At3g22220 HAT transposon superfamily, Arabidopsis thaliana

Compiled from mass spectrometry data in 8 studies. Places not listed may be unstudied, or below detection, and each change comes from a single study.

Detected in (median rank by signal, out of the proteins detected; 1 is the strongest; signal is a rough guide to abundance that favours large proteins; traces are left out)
embryo | no. 270 of 1900 (1 study)
seedling | no. 3200 of 6100 (2 studies, 2300 to 4000)
seed | no. 4000 of 7800 (1 study)
root | no. 3800 of 6200 (2 studies, 3000 to 4700)

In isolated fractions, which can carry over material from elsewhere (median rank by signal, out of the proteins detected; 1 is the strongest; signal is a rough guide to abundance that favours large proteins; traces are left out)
seed, polysomes | no. 1600 of 6400 (1 study)

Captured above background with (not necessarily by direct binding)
VRN1-FLAG line #37 IP vs IP in wild type without the transgene, in anti-FLAG immunoprecipitates from crosslinked nuclei of Arabidopsis thaliana seedlings: 6.4x (n=2)